# Plasma metabolites in Malian people with febrile Plasmodium falciparum malaria compared with asymptomatic dry-season infection

In Mali, malaria transmission stops during a long dry season, yet some people carry low levels of Plasmodium falciparum through it without symptoms. Plasma was collected from parasite-positive people without symptoms at the end of the dry season. Plasma was also collected at the first febrile malaria episode of the following transmission season. Polar metabolites were measured by targeted reversed-phase LC-MS in negative ion mode.

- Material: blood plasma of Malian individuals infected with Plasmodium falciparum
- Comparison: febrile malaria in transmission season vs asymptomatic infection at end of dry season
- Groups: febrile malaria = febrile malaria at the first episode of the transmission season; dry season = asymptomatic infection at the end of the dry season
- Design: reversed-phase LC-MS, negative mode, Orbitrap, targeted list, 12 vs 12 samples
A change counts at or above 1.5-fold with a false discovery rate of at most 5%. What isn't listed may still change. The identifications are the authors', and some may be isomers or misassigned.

Of 138 compounds compared, 17 were higher and 16 lower in “febrile malaria” than in “dry season”.

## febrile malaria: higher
- dAMP  3.9-fold
- Kynurenic acid  2.6-fold
- Phenyllactic acid  2.6-fold
- Phenylpyruvic acid  2.5-fold
- dCDP  2.5-fold
- 2-Dehydrogluconic acid  2.4-fold
- Xanthurenic acid  2.3-fold
- Trehalose or Sucrose  2.2-fold
- dTDP  2-fold
- 2-Oxoisovaleric acid  2-fold
- Creatine  1.9-fold
- Phenylalanine  1.8-fold
- Hexose phosphate  1.7-fold
- N-Acetylglucosamine  1.6-fold
- Hydroxyisocaproic acid  1.6-fold
- 3-Methylthiopropionic acid  1.6-fold
- Acetylglycine  1.5-fold

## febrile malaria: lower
- Fructose 1,6-bisphosphate  8.7-fold
- Dihydroxyacetone phosphate  4.7-fold
- Acetyl-CoA  4.7-fold
- 3-Phosphoglyceric acid  4.3-fold
- IMP  4-fold
- Glucaric acid  3.3-fold
- Orotidine 5'-monophosphate  2.7-fold
- Glutathione disulfide  2.3-fold
- Octulose bisphosphate  2-fold
- Phosphoenolpyruvic acid  1.9-fold
- Ornithine  1.8-fold
- Methionine  1.8-fold
- Cytidine  1.7-fold
- Citrulline  1.6-fold
- Homocysteic acid  1.6-fold
- Adenosine  1.5-fold

Febrile malaria plasma has more kynurenic and xanthurenic acid, pointing to activation of the tryptophan–kynurenine pathway. It also has more phenylalanine and its products phenyllactic and phenylpyruvic acid, and less ornithine and citrulline, in line with known disturbances of arginine metabolism in acute malaria. The two groups differ in fever, likely parasite density and season (and so diet), and the phosphorylated glycolytic intermediates are scarce in plasma and sensitive to sample handling, so their large folds deserve caution.